== Cavin3-GFP versus GFP-only pull-downs from human A431 epidermoid carcinoma cells ==

A431 skin carcinoma cells have caveolae, so GFP-tagged Cavin3 expressed in them is recruited to these plasma membrane invaginations alongside the endogenous cavins. The cells were transfected with GFP-tagged mouse Cavin3 or with GFP alone, and proteins co-purifying on GFP-binding beads were compared between the two pull-downs.

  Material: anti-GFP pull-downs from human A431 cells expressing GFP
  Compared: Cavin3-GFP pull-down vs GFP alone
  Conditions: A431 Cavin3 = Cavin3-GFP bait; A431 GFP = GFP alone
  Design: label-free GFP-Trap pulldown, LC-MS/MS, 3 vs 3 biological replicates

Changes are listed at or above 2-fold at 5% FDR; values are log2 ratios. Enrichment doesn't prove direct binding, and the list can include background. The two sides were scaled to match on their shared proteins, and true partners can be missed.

Of 688 proteins tested, 3 were enriched.

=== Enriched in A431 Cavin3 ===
{"gene name": "CAVIN3", "protein": "Caveolae-associated protein 3", "log2 ratio": "+6.5"}
{"gene name": "CAVIN1", "protein": "Caveolae-associated protein 1", "log2 ratio": "+4.0"}

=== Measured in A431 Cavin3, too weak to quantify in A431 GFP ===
{"gene": "NMD3", "protein": "60S ribosomal export protein NMD3", "replicates detected": "3/3"}

Besides the bait, Cavin1 is enriched. Cavin1 forms complexes with Cavin3 at caveolae, which fits the caveolar localization of the bait in these cells. The ribosome export factor NMD3 is detected only with the Cavin3 bait.